**A0A287FYT0, Uncharacterized protein in Hordeum vulgare**

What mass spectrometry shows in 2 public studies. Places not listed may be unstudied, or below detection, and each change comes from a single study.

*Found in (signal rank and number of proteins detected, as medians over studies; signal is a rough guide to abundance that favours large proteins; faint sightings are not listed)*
- root | no. 62 of 1900 (1 study)
- shoot | no. 81 of 1800 (1 study)
- root tip | no. 1500 of 3900 (1 study)